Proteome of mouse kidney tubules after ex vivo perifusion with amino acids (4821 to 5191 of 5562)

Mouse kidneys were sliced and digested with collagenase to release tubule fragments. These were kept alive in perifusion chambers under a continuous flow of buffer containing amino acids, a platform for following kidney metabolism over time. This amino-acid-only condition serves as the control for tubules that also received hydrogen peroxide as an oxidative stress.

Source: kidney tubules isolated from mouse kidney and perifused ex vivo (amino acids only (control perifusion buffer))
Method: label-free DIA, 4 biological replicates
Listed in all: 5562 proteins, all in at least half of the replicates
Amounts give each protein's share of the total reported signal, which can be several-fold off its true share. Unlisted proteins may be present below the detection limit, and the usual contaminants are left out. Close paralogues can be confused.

NK13 (Serpinb6b): 2.9 ppm, found in 3 of 4; Neurobeachin (Nbea): 2.9 ppm, found in 3 of 4; Bystin (Bysl): 2.9 ppm; E3 ubiquitin-protein ligase HERC2 (Herc2): 2.9 ppm; Protein PBDC1 (Pbdc1): 2.9 ppm, found in 3 of 4; Bromodomain-containing protein 4 (Brd4): 2.9 ppm; Ran-binding protein 9 (Ranbp9): 2.8 ppm, found in 3 of 4; Cleavage and polyadenylation specificity factor subunit 1 (Cpsf1): 2.8 ppm, found in 3 of 4; Protein capicua homolog (Cic): 2.8 ppm; RILP-like protein 1 (Rilpl1): 2.8 ppm, found in 3 of 4; Activating signal cointegrator 1 complex subunit 3 (Ascc3): 2.8 ppm; Septin-8 (Septin8): 2.8 ppm, found in 3 of 4; Zinc finger CCCH type containing 7B (Zc3h7b): 2.8 ppm, found in 3 of 4; Rho family-interacting cell polarization regulator 1 (Ripor1): 2.8 ppm, found in 2 of 4; Rab11 family-interacting protein 1 (Rab11fip1): 2.8 ppm.
CCR4-NOT transcription complex subunit 3 (Cnot3): 2.8 ppm, found in 3 of 4; Vesicle-associated membrane protein 3 (Vamp3): 2.8 ppm, found in 3 of 4; N-acetylneuraminate-9-phosphate synthase (Nans): 2.8 ppm, found in 3 of 4; Sortilin (Sort1): 2.8 ppm, found in 3 of 4; Proline-rich protein 15-like protein (Prr15l): 2.8 ppm, found in 3 of 4; Vitamin K epoxide reductase complex subunit 1-like protein 1 (Vkorc1l1): 2.8 ppm, found in 3 of 4; Connector enhancer of kinase suppressor of ras 3 (Cnksr3): 2.8 ppm; Mitogen-activated protein kinase kinase kinase kinase 3 (Map4k3): 2.8 ppm; Apolipoprotein B-100 (Apob): 2.8 ppm, found in 3 of 4; Guanine nucleotide-binding protein-like 3 (Gnl3): 2.8 ppm, found in 3 of 4; Probable U3 small nucleolar RNA-associated protein 11 (Utp11): 2.8 ppm; DNA helicase B (Helb): 2.8 ppm, found in 3 of 4; Myotubularin-related protein 10 (Mtmr10): 2.8 ppm, found in 3 of 4; Zinc finger protein 512B (Zfp512b): 2.8 ppm, found in 3 of 4; CapZ-interacting protein (Rcsd1): 2.8 ppm, found in 3 of 4.
Fructose-bisphosphate aldolase C (Aldoc): 2.8 ppm, found in 2 of 4; Phospholipase D1 (Pld1): 2.8 ppm, found in 3 of 4; Exocyst complex component 6 (Exoc6): 2.8 ppm, found in 3 of 4; Interferon-induced, double-stranded RNA-activated protein kinase (Eif2ak2): 2.8 ppm; Signal transducing adapter molecule 1 (Stam): 2.8 ppm, found in 3 of 4; COUP transcription factor 2 (Nr2f2): 2.8 ppm, found in 3 of 4; Cyclin-dependent kinase 13 (Cdk13): 2.8 ppm; Histone deacetylase complex subunit SAP130 (Sap130): 2.8 ppm, found in 2 of 4; E3 ubiquitin-protein ligase UBR5 (Ubr5): 2.7 ppm, found in 3 of 4; Mitochondrial ribosome associated GTPase 2 (Mtg2): 2.7 ppm; Serum amyloid A-1 protein (Saa1): 2.7 ppm, found in 3 of 4; UPF0449 protein C19orf25 homolog (Q9D7E4): 2.7 ppm, found in 3 of 4; Zinc-regulated GTPase metalloprotein activator 1 (Zng1): 2.7 ppm, found in 3 of 4; TBC1 domain family member 8B (Tbc1d8b): 2.7 ppm, found in 3 of 4; Exostosin-like 2 (Extl2): 2.7 ppm, found in 2 of 4.
Arginine-hydroxylase NDUFAF5, mitochondrial (Ndufaf5): 2.7 ppm, found in 3 of 4; ETS-related transcription factor Elf-1 (Elf1): 2.7 ppm; Ubiquitin carboxyl-terminal hydrolase BAP1 (Bap1): 2.7 ppm; Tetraspanin-9 (Tspan9): 2.7 ppm, found in 2 of 4; Ral GTPase-activating protein subunit alpha-1 (Ralgapa1): 2.7 ppm; Peroxisomal biogenesis factor 3 (Pex3): 2.6 ppm, found in 3 of 4; G kinase-anchoring protein 1 (Gkap1): 2.6 ppm; Synaptic vesicle glycoprotein 2A (Sv2a): 2.6 ppm; PAX3- and PAX7-binding protein 1 (Paxbp1): 2.6 ppm; SWI/SNF-related matrix-associated actin-dependent regulator of chromatin subfamily A-like protein 1 (Smarcal1): 2.6 ppm, found in 3 of 4; Protein strawberry notch homolog 1 (Sbno1): 2.6 ppm; Serine/threonine-protein kinase 25 (Stk25): 2.6 ppm; Coiled-coil domain-containing protein 86 (Ccdc86): 2.6 ppm, found in 3 of 4; Golgin-45 (Blzf1): 2.6 ppm, found in 3 of 4; Opioid growth factor receptor (Ogfr): 2.6 ppm.
Pumilio homolog 3 (Pum3): 2.6 ppm, found in 3 of 4; SH3 domain-binding glutamic acid-rich-like protein 2 (Sh3bgrl2): 2.6 ppm, found in 3 of 4; DIS3-like exonuclease 2 (Dis3l2): 2.6 ppm, found in 3 of 4; Ubiquilin-4 (Ubqln4): 2.6 ppm, found in 3 of 4; Ubiquitin-associated protein 1 (Ubap1): 2.6 ppm, found in 3 of 4; Volume-regulated anion channel subunit LRRC8C (Lrrc8c): 2.6 ppm, found in 3 of 4; RAC-beta serine/threonine-protein kinase (Akt2): 2.6 ppm; Pogo transposable element with ZNF domain (Pogz): 2.6 ppm; Rho GTPase-activating protein 42 (Arhgap42): 2.6 ppm, found in 3 of 4; U3 small nucleolar RNA-associated protein 15 homolog (Utp15): 2.6 ppm, found in 3 of 4; Deubiquitinase OTUD6B (Otud6b): 2.6 ppm, found in 3 of 4; Ubiquitin conjugation factor E4 B (Ube4b): 2.6 ppm; IQ motif and SEC7 domain-containing protein 2 (Iqsec2): 2.6 ppm; Protein bicaudal C homolog 1 (Bicc1): 2.6 ppm; RRP12-like protein (Rrp12): 2.5 ppm, found in 3 of 4.
Chaperone Ric-8A (Ric8a): 2.5 ppm, found in 3 of 4; Cathepsin S (Ctss): 2.5 ppm, found in 2 of 4; Nuclear cap-binding protein subunit 3 (Ncbp3): 2.5 ppm; Thymocyte nuclear protein 1 (Thyn1): 2.5 ppm, found in 3 of 4; Rho GTPase-activating protein 21 (Arhgap21): 2.5 ppm; Protoheme IX farnesyltransferase, mitochondrial (Cox10): 2.5 ppm, found in 3 of 4; Protein phosphatase Mn(2+)-dependent 1K (Ppm1k): 2.5 ppm; CWF19-like protein 2 (Cwf19l2): 2.5 ppm, found in 3 of 4; U3 small nucleolar RNA-associated protein 18 homolog (Utp18): 2.5 ppm, found in 3 of 4; Regenerating islet-derived protein 3-gamma (Reg3g): 2.5 ppm, found in 3 of 4; Protein tyrosine phosphatase type IVA 2 (Ptp4a2): 2.5 ppm, found in 2 of 4; UDP-N-acetylglucosamine transferase subunit ALG13 (Glt28d2): 2.5 ppm, found in 3 of 4; Putative RNA-binding protein Luc7-like 1 (Luc7l): 2.5 ppm; BTB/POZ domain-containing protein 9 (Btbd9): 2.5 ppm, found in 3 of 4; Activating signal cointegrator 1 (Trip4): 2.5 ppm, found in 3 of 4.
Phosphatidylinositol-3,5-bisphosphate 3-phosphatase MTMR2 (Mtmr2): 2.5 ppm, found in 3 of 4; Partitioning defective 3 homolog B (Pard3b): 2.5 ppm; Forkhead box protein K1 (Foxk1): 2.5 ppm, found in 3 of 4; Insulin receptor substrate 2 (Irs2): 2.5 ppm; Carboxylic ester hydrolase (Ces2g): 2.5 ppm, found in 3 of 4; Nucleolar protein 9 (Nop9): 2.5 ppm; Bcl-2-like protein 2 (Bcl2l2): 2.5 ppm, found in 3 of 4; PDCD10 and GCKIII kinases-associated protein 1 (Pgcka1): 2.4 ppm; Carnosine N-methyltransferase (Carnmt1): 2.4 ppm, found in 3 of 4; Vesicle transport protein USE1 (Use1): 2.4 ppm, found in 3 of 4; Protein virilizer homolog (Virma): 2.4 ppm, found in 3 of 4; Prostaglandin F2 receptor negative regulator (Ptgfrn): 2.4 ppm, found in 2 of 4; Sphingosine kinase 2 (Sphk2): 2.4 ppm, found in 2 of 4; E3 ubiquitin-protein ligase Midline-1 (Mid1): 2.4 ppm, found in 2 of 4; Myeloid cell nuclear differentiation antigen-like protein (Mndal): 2.4 ppm.
Succinate dehydrogenase assembly factor 2, mitochondrial (Sdhaf2): 2.4 ppm, found in 3 of 4; Serine/threonine-protein kinase 26 (Stk26): 2.4 ppm, found in 3 of 4; V-type proton ATPase 16 kDa proteolipid subunit c (Atp6v0c): 2.4 ppm, found in 3 of 4; E3 ubiquitin-protein ligase MGRN1 (Mgrn1): 2.4 ppm; WD repeat-containing protein 55 (Wdr55): 2.4 ppm, found in 2 of 4; Acetyl-CoA carboxylase 2 (Acacb): 2.4 ppm, found in 3 of 4; Protein spire homolog 1 (Spire1): 2.4 ppm, found in 2 of 4; WD repeat-containing protein 47 (Wdr47): 2.4 ppm, found in 3 of 4; Transmembrane protein 51 (Tmem51): 2.4 ppm, found in 3 of 4; CUGBP Elav-like family member 1 (Celf1): 2.4 ppm, found in 3 of 4; Fibronectin type III domain-containing protein 3B (Fndc3b): 2.4 ppm, found in 3 of 4; Sterol O-acyltransferase 1 (Soat1): 2.4 ppm, found in 3 of 4; Phosphatidate cytidylyltransferase 1 (Cds1): 2.4 ppm; Bromodomain-containing protein 7 (Brd7): 2.4 ppm; ATP-binding cassette sub-family C member 6 (Abcc6): 2.4 ppm, found in 3 of 4.
Splicing factor, arginine/serine-rich 19 (Scaf1): 2.3 ppm; Stonin-2 (Ston2): 2.3 ppm, found in 3 of 4; RISC-loading complex subunit TARBP2 (Tarbp2): 2.3 ppm, found in 3 of 4; Crystallin beta-gamma domain containing 1 (Crybg1): 2.3 ppm; Poly(rC)-binding protein 3 (Pcbp3): 2.3 ppm, found in 2 of 4; Mediator of RNA polymerase II transcription subunit 1 (Med1): 2.3 ppm; Semaphorin-3B (Sema3b): 2.3 ppm, found in 3 of 4; Autophagy-related protein 2 homolog B (Atg2b): 2.3 ppm; Helicase-like transcription factor (Hltf): 2.3 ppm, found in 3 of 4; Acyl-coenzyme A thioesterase MBLAC2 (Mblac2): 2.3 ppm, found in 3 of 4; Pre-mRNA-splicing factor SPF27 (Bcas2): 2.3 ppm, found in 3 of 4; Integrator complex subunit 12 (Ints12): 2.3 ppm; Exportin-T (Xpot): 2.3 ppm, found in 3 of 4; Neuroguidin (Ngdn): 2.3 ppm, found in 2 of 4; Mitogen-activated protein kinase kinase kinase 2 (Map3k2): 2.3 ppm, found in 3 of 4.
Tetratricopeptide repeat protein 27 (Ttc27): 2.3 ppm; Probable ATP-dependent RNA helicase DDX20 (Ddx20): 2.3 ppm, found in 2 of 4; TP53-binding protein 1 (Tp53bp1): 2.3 ppm; Triple functional domain protein (Trio): 2.3 ppm, found in 3 of 4; Multimerin-1 (Mmrn1): 2.3 ppm, found in 3 of 4; Piezo-type mechanosensitive ion channel component 1 (Piezo1): 2.3 ppm; Aladin (Aaas): 2.2 ppm, found in 3 of 4; Ras-related GTP-binding protein C (Rragc): 2.2 ppm, found in 3 of 4; Angiopoietin-1 receptor (Tek): 2.2 ppm; Calcium-transporting ATPase type 2C member 1 (Atp2c1): 2.2 ppm; Poly(ADP-ribose) glycohydrolase (Parg): 2.2 ppm; Cyclin-dependent kinase inhibitor 1C (Cdkn1c): 2.2 ppm, found in 3 of 4; Lactotransferrin (Ltf): 2.2 ppm, found in 2 of 4; Transmembrane protein 242 (Tmem242): 2.2 ppm, found in 3 of 4; Gem-associated protein 5 (Gemin5): 2.2 ppm, found in 3 of 4.
DnaJ homolog subfamily C member 16 (Dnajc16): 2.2 ppm, found in 3 of 4; Neurabin I (Ppp1r9a): 2.2 ppm; Leucine-zipper-like transcriptional regulator 1 (Lztr1): 2.2 ppm; Activating molecule in BECN1-regulated autophagy protein 1 (Ambra1): 2.2 ppm; BLOC-1-related complex subunit 6 (Borcs6): 2.2 ppm, found in 3 of 4; PHD finger protein 3 (Phf3): 2.2 ppm; Chromodomain-helicase-DNA-binding protein 8 (Chd8): 2.2 ppm, found in 3 of 4; RNA-binding protein 42 (Rbm42): 2.2 ppm, found in 3 of 4; Pleckstrin homology domain-containing family A member 1 (Plekha1): 2.2 ppm; DNA-binding protein Rfx5 (Rfx5): 2.2 ppm, found in 3 of 4; Serine/threonine-protein kinase Nek9 (Nek9): 2.2 ppm, found in 3 of 4; Type 1 phosphatidylinositol 4,5-bisphosphate 4-phosphatase (Pip4p1): 2.2 ppm, found in 3 of 4; Lysozyme C-1 (Lyz1): 2.2 ppm, found in 3 of 4; Serine and arginine-rich splicing factor 11 (Srsf11): 2.2 ppm, found in 3 of 4; Heat shock factor-binding protein 1 (Hsbp1): 2.2 ppm, found in 2 of 4.
WD repeat-containing protein 5 (Wdr5): 2.2 ppm, found in 3 of 4; ADP-ribosylation factor GTPase-activating protein 1 (Arfgap1): 2.2 ppm; FHF complex subunit HOOK interacting protein 2A (Fhip2a): 2.2 ppm; Vacuolar protein sorting-associated protein 8 homolog (Vps8): 2.2 ppm; cDNA sequence BC034090 (BC034090): 2.2 ppm; Solute carrier organic anion transporter family member 2A1 (Slco2a1): 2.2 ppm, found in 2 of 4; Mediator of RNA polymerase II transcription subunit 30 (Med30): 2.2 ppm, found in 3 of 4; Dipeptidyl peptidase 9 (Dpp9): 2.1 ppm, found in 3 of 4; Inactive tyrosine-protein kinase transmembrane receptor ROR1 (Ror1): 2.1 ppm; [F-actin]-monooxygenase MICAL3 (Mical3): 2.1 ppm; Tectonin beta-propeller repeat-containing protein 1 (Tecpr1): 2.1 ppm; Splicing factor C9orf78 homolog (Q3TQI7): 2.1 ppm; Msx2-interacting protein (Spen): 2.1 ppm; Tripartite motif-containing protein 3 (Trim3): 2.1 ppm, found in 3 of 4; NmrA-like family domain-containing protein 1 (Nmral1): 2.1 ppm, found in 2 of 4.
Active breakpoint cluster region-related protein (Abr): 2.1 ppm, found in 3 of 4; SH3 domain-binding protein 5 (Sh3bp5): 2.1 ppm, found in 3 of 4; Myomegalin (Pde4dip): 2.1 ppm; WD repeat-containing protein 43 (Wdr43): 2.1 ppm, found in 2 of 4; Serum response factor-binding protein 1 (Srfbp1): 2.1 ppm; Mitogen-activated protein kinase kinase kinase kinase 5 (Map4k5): 2.1 ppm, found in 3 of 4; Guanylate cyclase soluble subunit beta-1 (Gucy1b1): 2.1 ppm, found in 3 of 4; Xylosyltransferase 1 (Xylt1): 2.1 ppm; Phospholipid-transporting ATPase IF (Atp11b): 2.1 ppm, found in 3 of 4; Disco-interacting protein 2 homolog A (Dip2a): 2.1 ppm; Apolipoprotein C-III (Apoc3): 2.1 ppm, found in 2 of 4; Ribosome production factor 2 homolog (Rpf2): 2.1 ppm, found in 3 of 4; WD and tetratricopeptide repeats protein 1 (Wdtc1): 2.1 ppm, found in 3 of 4; Bromodomain adjacent to zinc finger domain protein 2B (Baz2b): 2.1 ppm, found in 3 of 4; Keratinocyte differentiation factor 1 (Kdf1): 2.1 ppm.
Probable ATP-dependent RNA helicase DDX47 (Ddx47): 2.1 ppm; Ubiquitin carboxyl-terminal hydrolase 32 (Usp32): 2 ppm, found in 3 of 4; Ubiquitin carboxyl-terminal hydrolase 48 (Usp48): 2 ppm, found in 3 of 4; Cadherin EGF LAG seven-pass G-type receptor 2 (Celsr2): 2 ppm, found in 3 of 4; REST corepressor 1 (Rcor1): 2 ppm, found in 3 of 4; Nonsense-mediated mRNA decay factor SMG9 (Smg9): 2 ppm; Coilin (Coil): 2 ppm, found in 3 of 4; Metastasis-associated protein MTA3 (Mta3): 2 ppm, found in 3 of 4; Synaptotagmin-like protein 2 (Sytl2): 2 ppm, found in 3 of 4; Integrin beta-8 (Itgb8): 2 ppm; Non-receptor tyrosine-protein kinase TYK2 (Tyk2): 2 ppm, found in 3 of 4; Histone deacetylase 3 (Hdac3): 2 ppm, found in 3 of 4; Snf2-related CREBBP activator protein (Srcap): 2 ppm, found in 3 of 4; Protein bicaudal D homolog 1 (Bicd1): 2 ppm; Platelet-derived growth factor receptor beta (Pdgfrb): 2 ppm, found in 3 of 4.
Cytosolic iron-sulfur assembly component 2A (Ciao2a): 2 ppm; E3 ubiquitin-protein ligase UBR1 (Ubr1): 2 ppm, found in 2 of 4; DnaJ homolog subfamily C member 21 (Dnajc21): 2 ppm, found in 3 of 4; Protein zyg-11 homolog B (Zyg11b): 2 ppm; Liprin-beta-2 (Ppfibp2): 2 ppm, found in 3 of 4; WW domain-binding protein 4 (Wbp4): 2 ppm; DDB1- and CUL4-associated factor 1 (Dcaf1): 2 ppm, found in 3 of 4; Zinc finger HIT domain-containing protein 2 (Znhit2): 2 ppm, found in 3 of 4; Transcription factor Sp3 (Sp3): 2 ppm; RNA binding motif protein 6 (Rbm6): 2 ppm, found in 3 of 4; Uracil phosphoribosyltransferase homolog (Uprt): 2 ppm, found in 2 of 4; ATP-dependent translocase ABCB1 (Abcb1b): 2 ppm, found in 3 of 4; GPI-anchor transamidase (Pigk): 2 ppm, found in 3 of 4; Differentially expressed in FDCP 8 (Def8): 2 ppm, found in 3 of 4; E3 ubiquitin-protein ligase RNF149 (Rnf149): 2 ppm.
NEDD4-binding protein 3 (N4bp3): 2 ppm; Probable RNA-binding protein 19 (Rbm19): 2 ppm; Thioredoxin-like protein 4A (Txnl4a): 2 ppm, found in 2 of 4; Pre-mRNA-processing factor 17 (Cdc40): 2 ppm, found in 3 of 4; Circadian locomoter output cycles protein kaput (Clock): 2 ppm; Lysyl oxidase homolog 2 (Loxl2): 2 ppm; Terminal uridylyltransferase 7 (Tut7): 2 ppm; PDZ and LIM domain protein 7 (Pdlim7): 2 ppm, found in 2 of 4; Ras-responsive element-binding protein 1 (Rreb1): 2 ppm; Sphingomyelin phosphodiesterase (Smpd1): 2 ppm, found in 3 of 4; Anaphase-promoting complex subunit 2 (Anapc2): 1.9 ppm, found in 3 of 4; Transcription initiation factor TFIID subunit 6 (Taf6): 1.9 ppm, found in 2 of 4; Vesicle-associated membrane protein 4 (Vamp4): 1.9 ppm, found in 3 of 4; Monoglyceride lipase (Mgll): 1.9 ppm, found in 3 of 4; Probable E3 ubiquitin-protein ligase IRF2BPL (Irf2bpl): 1.9 ppm.
Protein-S-isoprenylcysteine O-methyltransferase (Icmt): 1.9 ppm, found in 3 of 4; Carbohydrate-responsive element-binding protein (Mlxipl): 1.9 ppm, found in 3 of 4; Zinc finger protein 280C (Znf280c): 1.9 ppm, found in 3 of 4; Phosphatidylinositol 4-kinase beta (Pi4kb): 1.9 ppm; Basic helix-loop-helix ARNT-like protein 1 (Bmal1): 1.9 ppm, found in 2 of 4; BTB domain containing 2 (Btbd2): 1.9 ppm, found in 3 of 4; Remodeling and spacing factor 1 (Rsf1): 1.9 ppm; FRY like transcription coactivator (Fryl): 1.9 ppm, found in 3 of 4; Ribosome biogenesis protein WDR12 (Wdr12): 1.9 ppm, found in 2 of 4; Protein mono-ADP-ribosyltransferase PARP3 (Parp3): 1.9 ppm, found in 3 of 4; RING1 and YY1-binding protein (Rybp): 1.9 ppm; Rho guanine nucleotide exchange factor 17 (Arhgef17): 1.9 ppm; Alpha-ketoglutarate-dependent dioxygenase alkB homolog 7, mitochondrial (Alkbh7): 1.9 ppm, found in 3 of 4; Guanine nucleotide exchange factor VAV2 (Vav2): 1.9 ppm, found in 3 of 4; Insulin-like growth factor 2 mRNA-binding protein 1 (Igf2bp1): 1.9 ppm.
Divergent protein kinase domain 1A (Dipk1a): 1.9 ppm, found in 3 of 4; N(6)-adenosine-methyltransferase catalytic subunit METTL3 (Mettl3): 1.9 ppm; Peroxisomal targeting signal 2 receptor (Pex7): 1.9 ppm, found in 2 of 4; Oxidation resistance protein 1 (Oxr1): 1.9 ppm; E3 ubiquitin-protein ligase RLIM (Rlim): 1.9 ppm; NCK-interacting protein with SH3 domain (Nckipsd): 1.8 ppm; Dual specificity mitogen-activated protein kinase kinase 5 (Map2k5): 1.8 ppm, found in 3 of 4; Guanine nucleotide exchange factor for Rab-3A (Rab3il1): 1.8 ppm, found in 2 of 4; HECT and RLD domain containing E3 ubiquitin protein ligase family member 1 (Herc1): 1.8 ppm; SNF-related serine/threonine-protein kinase (Snrk): 1.8 ppm; MICAL-like protein 1 (Micall1): 1.8 ppm; Katanin p80 WD40 repeat-containing subunit B1 (Katnb1): 1.8 ppm; RNA-binding protein 7 (Rbm7): 1.8 ppm, found in 3 of 4; Nucleoporin NUP188 (Nup188): 1.8 ppm, found in 3 of 4; Phosphatidylinositol 3,4,5-trisphosphate 3-phosphatase and dual-specificity protein phosphatase PTEN (Pten): 1.8 ppm, found in 3 of 4.
Large ribosomal subunit protein uL30-like 1 (Rpl7l1): 1.8 ppm, found in 3 of 4; Telomeric repeat-binding factor 2 (Terf2): 1.8 ppm, found in 3 of 4; Junction-mediating and -regulatory protein (Jmy): 1.8 ppm, found in 2 of 4; Histone-lysine N-methyltransferase EHMT1 (Ehmt1): 1.8 ppm; Aldehyde dehydrogenase 1A1 (Aldh1a1): 1.8 ppm, found in 3 of 4; Translation initiation factor eIF2B subunit epsilon (Eif2b5): 1.8 ppm, found in 3 of 4; Surfeit locus protein 2 (Surf2): 1.8 ppm; Nucleolar GTP-binding protein 2 (Gnl2): 1.8 ppm; Coiled-coil domain-containing protein 134 (Ccdc134): 1.8 ppm, found in 3 of 4; RAF proto-oncogene serine/threonine-protein kinase (Raf1): 1.8 ppm, found in 3 of 4; Rab11 family-interacting protein 2 (Rab11fip2): 1.8 ppm, found in 3 of 4; Nuclear receptor coactivator 2 (Ncoa2): 1.8 ppm; Nucleoporin NDC1 (Ndc1): 1.8 ppm; Mutated in colorectal cancers (Mcc): 1.8 ppm, found in 3 of 4; Reticulocalbin-1 (Rcn1): 1.8 ppm, found in 2 of 4.
Hepatocyte nuclear factor 1-beta (Hnf1b): 1.8 ppm, found in 3 of 4; Glutamine amidotransferase-like class 1 domain-containing protein 1 (Gatd1): 1.8 ppm, found in 2 of 4; Integrator complex subunit 7 (Ints7): 1.8 ppm, found in 3 of 4; Protein PAT1 homolog 1 (Patl1): 1.8 ppm, found in 3 of 4; G patch domain-containing protein 8 (Gpatch8): 1.8 ppm, found in 3 of 4; Bromodomain PHD finger transcription factor (Bptf): 1.7 ppm; Serine protease HTRA1 (Htra1): 1.7 ppm, found in 3 of 4; Vezatin (Vezt): 1.7 ppm; Rho-related GTP-binding protein RhoD (Rhod): 1.7 ppm, found in 3 of 4; A-kinase anchor protein 8-like (Akap8l): 1.7 ppm, found in 2 of 4; Hepatocyte nuclear factor 4-alpha (Hnf4a): 1.7 ppm, found in 3 of 4; Pre-mRNA-splicing factor SLU7 (Slu7): 1.7 ppm, found in 2 of 4; Transcriptional repressor NF-X1 (Nfx1): 1.7 ppm, found in 3 of 4; Cytochrome P450, family 2, subfamily j, polypeptide 13 (Cyp2j13): 1.7 ppm, found in 3 of 4; Integrator complex subunit 13 (IntS13): 1.7 ppm, found in 2 of 4.
Telomerase-binding protein EST1A (Smg6): 1.7 ppm, found in 3 of 4; Protein sprouty homolog 4 (Spry4): 1.7 ppm, found in 3 of 4; Spermatogenesis-associated protein 13 (Spata13): 1.7 ppm; Arf-GAP with GTPase, ANK repeat and PH domain-containing protein 1 (Agap1): 1.7 ppm, found in 3 of 4; TOX high mobility group box family member 4 (Tox4): 1.7 ppm, found in 3 of 4; Diacylglycerol kinase delta (Dgkd): 1.7 ppm, found in 3 of 4; Pseudouridylate synthase 7 homolog (Pus7): 1.7 ppm; USP6 N-terminal-like protein (Usp6nl): 1.7 ppm, found in 3 of 4; NAD kinase (Nadk): 1.7 ppm, found in 3 of 4; DNA topoisomerase I, mitochondrial (Top1mt): 1.7 ppm, found in 2 of 4; Nostrin (Nostrin): 1.7 ppm, found in 3 of 4; Androgen-induced gene 1 protein (Aig1): 1.7 ppm, found in 3 of 4; Neutral amino acid transporter A (Slc1a4): 1.7 ppm, found in 3 of 4; Transmembrane and coiled-coil domain protein 3 (Tmcc3): 1.7 ppm, found in 3 of 4; Exportin-4 (Xpo4): 1.7 ppm.
E3 ubiquitin-protein ligase Praja-2 (Pja2): 1.7 ppm; GRAM domain-containing protein 2B (Gramd2b): 1.6 ppm, found in 3 of 4; SH3 and multiple ankyrin repeat domains protein 2 (Shank2): 1.6 ppm, found in 3 of 4; YTH domain-containing family protein 1 (Ythdf1): 1.6 ppm; Probable phospholipid-transporting ATPase IIB (Atp9b): 1.6 ppm, found in 3 of 4; SH2B adapter protein 1 (Sh2b1): 1.6 ppm, found in 2 of 4; DENN domain-containing protein 3 (Dennd3): 1.6 ppm; Selenocysteine insertion sequence-binding protein 2 (Secisbp2): 1.6 ppm, found in 3 of 4; NF-kappa-B essential modulator (Ikbkg): 1.6 ppm, found in 3 of 4; Dehydrodolichyl diphosphate synthase complex subunit Nus1 (Nus1): 1.6 ppm; 5'-nucleotidase domain-containing protein 1 (Nt5dc1): 1.6 ppm, found in 3 of 4; Disks large homolog 5 (Dlg5): 1.6 ppm; Tyrosine-protein kinase ABL1 (Abl1): 1.6 ppm; Abl interactor 2 (Abi2): 1.6 ppm, found in 2 of 4; ATP-dependent RNA helicase DDX51 (Ddx51): 1.6 ppm, found in 3 of 4.
CBP80/20-dependent translation initiation factor (Ctif): 1.6 ppm; Integrator complex subunit 14 (Ints14): 1.6 ppm, found in 3 of 4; Nucleolar protein 11 (Nol11): 1.6 ppm, found in 3 of 4; Telomeric repeat-binding factor 2-interacting protein 1 (Terf2ip): 1.6 ppm, found in 3 of 4; Ras-related protein Rab-2B (Rab2b): 1.6 ppm, found in 3 of 4; Queuine tRNA-ribosyltransferase catalytic subunit 1 (Qtrt1): 1.6 ppm, found in 3 of 4; Septin-4 (Septin4): 1.6 ppm, found in 3 of 4; Microfibrillar-associated protein 3-like (Mfap3l): 1.6 ppm, found in 3 of 4; Protein Shroom3 (Shroom3): 1.6 ppm; Protein phosphatase 1 regulatory inhibitor subunit 16B (Ppp1r16b): 1.6 ppm, found in 3 of 4; Inactive rhomboid protein 2 (Rhbdf2): 1.6 ppm, found in 2 of 4; Deoxynucleotidyltransferase terminal-interacting protein 2 (Dnttip2): 1.6 ppm; Insulin receptor substrate 1 (Irs1): 1.6 ppm, found in 2 of 4; SUN domain-containing ossification factor (Suco): 1.6 ppm; Insulin-like growth factor-binding protein 4 (Igfbp4): 1.6 ppm, found in 3 of 4.
Protein CutA (Cuta): 1.6 ppm, found in 3 of 4; Cell growth-regulating nucleolar protein (Lyar): 1.5 ppm; Alpha-1,6-mannosylglycoprotein 6-beta-N-acetylglucosaminyltransferase A (Mgat5): 1.5 ppm, found in 3 of 4; Integrator complex subunit 8 (Ints8): 1.5 ppm, found in 3 of 4; Caspase-9 (Casp9): 1.5 ppm, found in 3 of 4; Ribokinase (Rbks): 1.5 ppm, found in 3 of 4; Leucine-rich repeat and calponin homology domain-containing protein 4 (Lrch4): 1.5 ppm; Septin-10 (Septin10): 1.5 ppm, found in 3 of 4; RNA-binding protein 33 (Rbm33): 1.5 ppm, found in 3 of 4; Protein crumbs homolog 2 (Crb2): 1.5 ppm; Nucleolar pre-ribosomal-associated protein 1 (Urb1): 1.5 ppm, found in 3 of 4; Myotubularin-related protein 13 (Sbf2): 1.5 ppm, found in 3 of 4; Methylosome subunit pICln (Clns1a): 1.5 ppm, found in 2 of 4; Receptor-type tyrosine-protein phosphatase O (Ptpro): 1.5 ppm, found in 2 of 4; 60S ribosomal export protein NMD3 (Nmd3): 1.5 ppm, found in 3 of 4.
Phosphorylase b kinase regulatory subunit beta (Phkb): 1.5 ppm, found in 3 of 4; Rho guanine nucleotide exchange factor 10-like protein (Arhgef10l): 1.5 ppm, found in 3 of 4; Cyclin-K (Ccnk): 1.5 ppm, found in 3 of 4; Bridging integrator 2 (Bin2): 1.5 ppm; General transcription factor IIH subunit 2 (Gtf2h2): 1.5 ppm, found in 2 of 4; NAD-dependent protein deacetylase sirtuin-1 (Sirt1): 1.5 ppm, found in 3 of 4; R3H and coiled-coil domain-containing protein 1 (R3hcc1): 1.5 ppm; Cytoplasmic dynein 2 intermediate chain 2 (Dync2i2): 1.5 ppm, found in 3 of 4; Ran-binding protein 10 (Ranbp10): 1.5 ppm; 3-phosphoinositide-dependent protein kinase 1 (Pdpk1): 1.5 ppm, found in 2 of 4; Up-regulator of cell proliferation (Urgcp): 1.5 ppm, found in 3 of 4.